Proteome of Streptomyces coelicolor chromosome-change strain 2H1I versus wild type (1 to 187 of 1123)

Spores of Streptomyces coelicolor are heterogeneous, and some give rise to strains with large deletions and amplifications in the linear chromosome. These strains make more antibiotics at a cost in growth. Strain 2H1I, one such isolate, and the wild type were grown as colonies on soya flour–mannitol agar for five days, and total colony proteins were compared by label-free mass spectrometry.

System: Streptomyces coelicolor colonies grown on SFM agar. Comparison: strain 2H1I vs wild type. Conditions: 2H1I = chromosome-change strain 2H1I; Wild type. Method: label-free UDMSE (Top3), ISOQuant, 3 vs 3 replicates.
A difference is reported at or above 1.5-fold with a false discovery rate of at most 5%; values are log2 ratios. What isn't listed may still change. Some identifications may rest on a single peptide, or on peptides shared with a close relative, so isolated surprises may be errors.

Of 2053 proteins compared, 520 were higher and 603 lower in “2H1I” than in “Wild type”.

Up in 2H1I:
id,name,log2 fold change,consistent replicates
argB,Acetylglutamate kinase,+8.1,3/3
argD,Acetylornithine aminotransferase,+7.1,3/3
SCO0795,Elongation factor G-binding protein C-terminal treble-clef zinc-finger domain-containing protein,+6.6,3/3
argJ,Arginine biosynthesis bifunctional protein ArgJ,+6.4,3/3
argC,N-acetyl-gamma-glutamyl-phosphate reductase,+6.3,3/3
SCO1222,Amidinotransferase,+6.0,3/3
SCO0200,UspA domain-containing protein,+5.8,3/3
SCO0179,Zinc-containing dehydrogenase,+5.7,3/3
SCO1223,,+5.6,3/3
SCO5078,,+5.5,3/3
SCO5088,Actinorhodin polyketide putative beta-ketoacyl synthase 2,+5.4,3/3
carB,Carbamoyl phosphate synthase large chain,+5.2,3/3
SCO5087,Actinorhodin polyketide putative beta-ketoacyl synthase 1,+5.1,3/3
SCO1661,Glycerol-3-phosphate dehydrogenase,+5.0,3/3
SCO5090,Actinorhodin polyketide synthase bifunctional cyclase/dehydratase,+5.0,3/3
SCO5081,,+4.9,3/3
carA,Carbamoyl phosphate synthase small chain,+4.8,3/3
SCO6075,Calcineurin-like phosphoesterase domain-containing protein,+4.8,3/3
pyrC,Dihydroorotase,+4.8,3/3
SCO0259,2-deoxy-scyllo-inosamine dehydrogenase,+4.7,3/3
argF,Ornithine carbamoyltransferase,+4.7,3/3
argH,Argininosuccinate lyase,+4.6,3/3
pyrR,Bifunctional protein PyrR,+4.6,3/3
actIII,Putative ketoacyl reductase,+4.6,3/3
pyrB,Aspartate carbamoyltransferase catalytic subunit,+4.6,3/3
SCO0199,Alcohol dehydrogenase,+4.6,3/3
SCO0408,Probable methyltransferase,+4.5,3/3
SCO5080,,+4.5,3/3
SCO3945,,+4.4,3/3
pyrD,Dihydroorotate dehydrogenase (quinone),+4.4,3/3
argR,Arginine repressor,+4.3,3/3
SCO0256,diacetyl reductase [(S)-acetoin forming],+4.3,3/3
SCO5073,Oxidoreductase,+4.1,3/3
pyrF,Orotidine 5'-phosphate decarboxylase,+4.1,3/3
SCO4186,Uncharacterized N-acetyltransferase SCO4186,+4.0,3/3
SCO4754,Transcriptional regulator,+4.0,3/3
SCO5520,L-glutamate gamma-semialdehyde dehydrogenase,+4.0,3/3
SCO0168,Possible regulator protein,+3.9,3/3
SCO3092,Oxidoreductase,+3.8,3/3
SCO4683,,+3.7,3/3
SCO6281,FAD-binding protein,+3.7,3/3
SCO6283,NAD(P)-binding domain-containing protein,+3.7,3/3
SCO3224,ABC transporter ATP-binding protein,+3.6,3/3
SCO2910,O-phosphoserine sulfhydrylase,+3.6,3/3
SCO0137,Ascorbate-specific PTS system EIIA component,+3.6,3/3
SCO6279,Diaminobutyrate-pyruvate aminotransferase,+3.5,3/3
SCO5071,Hydroxylacyl-CoA dehydrogenase,+3.5,3/3

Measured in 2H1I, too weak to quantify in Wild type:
gene,protein name,replicates detected
SCO1086,Transglutaminase-like domain-containing protein,3/3
SCO0158,Oxidoreductase,3/3
SCO0257,Amidohydrolase-related domain-containing protein,3/3
SCO0335,Secreted protein,3/3
SCO3229,4-hydroxyphenylpyruvic acid dioxygenase,3/3
SCO2257,ABC-type xenobiotic transporter,3/3
SCO6791,Probable acyl-coA dehydrogenase,3/3
SCO0214,Pyridoxamine 5'-phosphate oxidase family protein,3/3
SCO1905,TROVE domain-containing protein,3/3
SCO2291,,3/3
SCO4257,Hydrolytic protein,3/3
pkaB,Serine/threonine-protein kinase PkaB,3/3
SCO2205,Uncharacterized protein,3/3
SCO4587,NADPH-dependent FMN reductase-like domain-containing protein,3/3
SCO1729,N-acetyltransferase domain-containing protein,3/3
SCO5089,Actinorhodin polyketide synthase acyl carrier protein,3/3
SCO2911,MoaD/ThiS family protein,3/3
SCO2876,Acetyltransferase,3/3
SCO1987,RidA family protein,3/3
SCO0245,Integral membrane protein,3/3
SCO0345,Probable IclR family regulator (Putative secreted protein),3/3
SCO0169,CBS domain-containing protein,3/3
SCO0118,Xylosidase/arabinosidase,3/3
SCO3215,Methyltransferase type 11 domain-containing protein,3/3
SCO3227,Aminotransferase,3/3
SCO6134,Regulatory protein,3/3
SCO0723,Nucleoside/nucleotide kinase family protein,3/3
SCO5164,NYN domain-containing protein,3/3
SCO5285,,3/3
SCO4311,N-acetyltransferase domain-containing protein,3/3
SCO0960,Hydrolase (Putative secreted protein),3/3
xlnC,"Endo-1,4-beta-xylanase C",3/3
SCO3216,Integral membrane ATPase,3/3
SCO2292,,3/3
SCO6824,Phosphonopyruvate decarboxylase,3/3
SCO6211,Uricase,3/3
hasP,3-hydroxyasparagine phosphotransferase,3/3
SCO0316,DNA-binding protein,3/3
SCO6019,Uncharacterized protein,3/3
SCO0144,Uncharacterized protein,3/3
SCO1178,DUF4440 domain-containing protein,3/3
SCO0224,Questin oxidase family protein,3/3
SCO1485,Integral membrane protein,3/3
SCO0329,Esterase,3/3
SCO3248,,3/3
actII-4,Probable actinorhodin operon activatory protein,3/3
SCO4125,Acetyltransferase,3/3

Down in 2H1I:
id,protein,log2 fold change,consistent replicates
nuoB1,NADH-quinone oxidoreductase subunit B 1,-7.4,3/3
SCO7453,Secreted protein,-6.4,2/2
SCO6375,Secreted protein,-5.5,3/3
gvpA2,Gas vesicle protein A2,-5.5,2/2
SCO5583,Ammonium transporter,-5.3,3/3
SCO7699,Nucleotide-binding protein,-5.2,3/3
SCO1626,Cytochrome P450,-5.1,2/2
SCO5249,Nucleotide-binding protein,-5.0,3/3
SCO7404,SAM-dependent methyltransferase,-4.7,3/3
glpK1,Glycerol kinase 1,-4.6,2/2
SCO6972,,-4.5,3/3
SCO2822,Decarboxylase,-4.5,3/3
SCO2238,,-4.4,3/3
SCO1590,Secreted protein,-4.4,3/3
SCO5117,Peptide transport system secreted peptide-binding protein,-4.4,2/2
SCO5270,AAA+ ATPase domain-containing protein,-4.3,2/2
SCO7590,,-4.2,3/3
SCO1630,,-4.2,3/3
SCO2958,Transcriptional regulator,-4.1,3/3
lexA,LexA repressor,-4.1,3/3
SCO7443,,-4.1,3/3
SCO4881,Polysaccharide biosynthesis related protein,-4.0,3/3
SCO5303,Membrane protein,-4.0,3/3
SCO4141,,-4.0,3/3
SCO5864,DUF4193 domain-containing protein,-3.9,3/3
SCO4947,,-3.9,3/3
SCO2473,Nitrate reductase,-3.8,3/3
SCO5584,,-3.7,3/3
SCO2529,Neutral metalloproteinase,-3.7,3/3
SCO0592,FAD-binding PCMH-type domain-containing protein,-3.7,2/2
SCO4399,Transcriptional regulator,-3.6,3/3
SCO0654,Coenzyme Q-binding protein COQ10 START domain-containing protein,-3.6,3/3
SCO2035,Membrane protein,-3.6,3/3
SCO7286,Oxidoreducatse,-3.6,2/2
SCO0638,Lipoprotein,-3.5,3/3
SCO5716,Peptide transport system secreted peptide binding protein,-3.5,3/3
glnD,Bifunctional uridylyltransferase/uridylyl-removing enzyme,-3.5,3/3
SCO7271,Ion channel subunit,-3.4,2/2
SCO5834,Membrane protein,-3.4,3/3
SCO0666,,-3.4,3/3
hup2,DNA-binding protein HU 2,-3.4,3/3
SCO7028,Sugar-binding lipoprotein,-3.4,2/2
SCO7324,Regulatory protein,-3.4,3/3
SCO5176,Reductase,-3.3,3/3
SCO5028,Protein PhoH2,-3.3,3/3
SCO1860,Secreted protein,-3.2,3/3

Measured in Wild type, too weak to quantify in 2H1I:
id,description,replicates detected
SCO7657,Secreted protein,3/3
SCO0591,Lysozyme,3/3
SCO7510,,3/3
SCO0932,Integral membrane protein,3/3
cyc2,Germacradienol/geosmin synthase,3/3
SCO7647,Calcium binding protein,3/3
SCO7191,Secreted protein,3/3
SCO7356,Oxidoreductase,3/3
SCO7057,Esterase,3/3
SCO5461,Guanine-specific ADP-ribosyl transferase,3/3
SCO6749,Histidine kinase/HSP90-like ATPase domain-containing protein,3/3
SCO7654,Oxidoreductase,3/3
SCO7072,DhaL domain-containing protein,3/3
SCO4768,Two-component regulator,3/3
SCO5100,GntR-family regulatory protein,3/3
SCO7452,O-methyltransferase,3/3
SCO7319,Oxidoreductase,3/3
SCO5756,Ferritin/DPS domain-containing protein,3/3
SCO7730,N-acetyltransferase domain-containing protein,3/3
SCO1172,N-acetylmuramoyl-L-alanine amidase,3/3
SCO6324,Hydrolase,3/3
SCO5317,Putative polyketide beta-ketoacyl synthase 2,3/3
SCO5819,"Sporulation transcription factor, WhiH",3/3
SCO7451,ABM domain-containing protein,3/3
SCO7700,2-methylisoborneol synthase,3/3
SCO7399,Possible binding-protein-dependent transport lipoprotein,3/3
SCO0586,,3/3
SCO0585,,3/3
SCO0597,,3/3
SCO7455,Isochorismatase,3/3
SCO1628,,3/3
SCO1627,,3/3
SCO7655,Oxidoreductase,3/3
SCO7310,Regulatory protein,3/3
SCO7412,Pyruvate dehydrogenase (Pyruvate oxidase),3/3
SCO4759,Secreted protein,3/3
SCO6513,Peptide chain release factor 1,3/3
SCO6014,Cationic amino acid transporter,3/3
SCO3656,DUF2617 family protein,3/3
coaD,Phosphopantetheine adenylyltransferase,3/3
SCO7360,YrdC-like domain-containing protein,3/3
SCO6706,Glutathione-dependent aldehyde dehydrogenase,3/3
SCO3966,Secreted protein,3/3
SCO6795,,3/3
SCO2487,,3/3
SCO7255,Chemotaxis protein,3/3
SCO4732,Membrane protein,3/3

Arginine biosynthesis enzymes show the largest increases: argB is up about 280-fold, argD, argJ, argC, argF and argH are up strongly, and carbamoyl phosphate synthase (carA, carB) and pyrimidine enzymes (pyrB, pyrC, pyrR) are also up. Actinorhodin cluster proteins are raised as well. On the other side, NADH dehydrogenase subunit nuoB1 drops about 165-fold, and many right-end SCO7xxx proteins and geosmin synthase are not detected in the mutant. The strain is a single spontaneous isolate, so some differences may stem from changes other than the chromosome rearrangement.